# ALPK2 Alpha-protein kinase 2 in Homo sapiens

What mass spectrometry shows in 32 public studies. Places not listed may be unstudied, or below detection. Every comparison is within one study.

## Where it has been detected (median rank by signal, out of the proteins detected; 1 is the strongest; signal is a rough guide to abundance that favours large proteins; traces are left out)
cardiac organoids: #260 of 6600 (1 study)
heart left ventricle: #2200 of 5300 (2 studies, 860 to 3600)
dental pulp stem cells: #2400 of 4400 (1 study)
mesangial cells: #3000 of 6800 (1 study)
BT-549 cells: #3400 of 7500 (1 study)
dermal fibroblasts: #3200 of 5900 (3 studies, 2700 to 5800)
A549 cells: #4000 of 8700 (2 studies, 3100 to 4800)
mesenchymal stem cells: #3700 of 7200 (2 studies, 2800 to 4500)
RCC4 cells: #3500 of 6300 (1 study)
skin fibroblasts: #3700 of 6400 (2 studies, 2600 to 4800)
iPSC-derived astrocytes (Homo sapiens with JC polyomavirus): #4100 of 7600 (1 study)
fibroblasts: #4200 of 7300 (1 study)
fibroblasts (Homo sapiens with Murine respirovirus): #4200 of 7300 (1 study)
iPSC-derived cardiomyocytes: #4100 of 6000 (1 study)
1BR3-hTERT cells: #4700 of 7400 (1 study)
embryonic stem cells: #5500 of 9000 (1 study)
foreskin fibroblasts: #5500 of 9000 (1 study)
embryoid bodies: #5600 of 9000 (1 study)
1321N1 cells: #7400 of 11000 (1 study)

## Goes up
human ASC/TERT1 adipose-derived mesenchymal stem cells carrying an empty vector | osteogenic induction for 14 days vs growth medium (day 0), mock control cells | quantified only in mock day 14 (n=3)
embryoid bodies differentiated from human HS980 embryonic stem cells vs human HS980 embryonic stem cells | embryoid body differentiation vs undifferentiated stem cells | 1.7x (n=3)
human HFFF-TERT fibroblasts | MG132 (from 2 h after infection) vs no MG132, in vaccinia virus infection at 12 h | 2x (n=3)
proliferative early-passage human IMR90 lung fibroblasts | serum starvation (0.01% FBS, 1 day) vs complete medium | 1.6x (n=3)
human iPSC-derived cardiomyocytes | day 60 vs day 5 of maturation, wild type | 4.4x (n=3)
human iPSC-derived cardiomyocytes | day 60 vs day 5 of maturation, cTnC D65A mutant | quantified only in D65A day 60 flat (n=3)
immortalized human KM155C25 skeletal muscle satellite cells | differentiation day 3 (72 h) vs proliferating myoblasts (day -1) | 1.6x (n=3)
immortalized human KM155C25 skeletal muscle satellite cells | differentiation day 4 (96 h) vs proliferating myoblasts (day -1) | 1.9x (n=3)
in vitro differentiated human SGBS adipocytes | 10 µM TBBPA vs DMSO (8 days) | 1.9x (n=4)

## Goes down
human A549 cells | influenza A virus infection (18 h) vs mock | 1.6x (n=3)
human HFFF-TERT fibroblasts | vaccinia virus 8 h vs 18 h mock | 1.4x (n=3)
human HFFF-TERT fibroblasts | vaccinia virus 12 h vs 18 h mock | 1.6x (n=3)
human HFFF-TERT fibroblasts | vaccinia virus 18 h vs 18 h mock | 1.9x (n=3)
human HFFF-TERT telomerase-immortalised foreskin fibroblasts | MVA infection (12 h) vs mock-infected | 2x (n=2)
human HFFF-TERT telomerase-immortalised foreskin fibroblasts | MVA infection with cytosine arabinoside (18 h) vs mock-infected | 2.5x (n=2)
NP-40-insoluble fraction of human IMR90 lung fibroblasts | replicative senescent vs proliferative, both ATP-supplemented | 3.6x (n=4)
human induced pluripotent stem cells 201B7 vs human dermal fibroblasts HDF1388 in culture | iPSC 201B7 vs parental dermal fibroblasts | 3.1x (n=3)
human UM-Chor1 chordoma cells expressing Cas9 | TBXT-inhibiting DARPin D4 vs control DARPin E3_5, both with non-targeting sgRNA | quantified only in control (n=3)
human UM-Chor1 chordoma cells expressing Cas9 | TBXT-inhibiting DARPin D4 vs control DARPin E3_5, both with IGFBP3 knockout | quantified only in IGFBP3 KO (n=3)

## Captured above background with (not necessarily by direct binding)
streptavidin pull-downs from sucrose-gradient fractions of human cells expressing MyrPalm-BirA* vs streptavidin pull-downs from sucrose-gradient fractions of human cells expressing BirA* | MyrPalm-BirA* with biotin vs non-targeted BirA* | quantified only in MyrPalm plus biotin (n=2)
streptavidin pull-downs of biotinylated proteins from human MRC-5/hTERT lung fibroblasts expressing TurboID fusions | IFNAR2-TurboID vs Lyn11-GFP-TurboID, both with IFN-α2 for 20 min | quantified only in IFNAR2 20 min (n=3)